PF3D7_0930500 (diacylglycerol kinase (ATP)) in Plasmodium falciparum

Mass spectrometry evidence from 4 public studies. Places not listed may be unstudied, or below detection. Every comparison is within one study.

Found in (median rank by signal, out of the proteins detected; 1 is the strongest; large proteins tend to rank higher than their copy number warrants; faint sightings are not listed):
gametocytes: #1400 of 4300 (1 study)
cultured cells: #2200 of 3800 (2 studies, 1900 to 2500)

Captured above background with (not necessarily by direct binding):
rapalog-induced miniTurbo recruitment to PfVAP vs no rapalog — streptavidin pull-downs from Plasmodium falciparum 3D7 blood-stage parasites expressing 2xFKBP-PfVAP and FRB-miniTurbo — 10-fold (n=3)
PhIL1-BirA-GFP with biotin vs wild-type 3D7 with biotin — streptavidin pull-downs from Plasmodium falciparum PfPhIL1-BirA-GFP blood-stage parasites vs streptavidin pull-downs from Plasmodium falciparum 3D7 blood-stage parasites — 2.5-fold (n=2)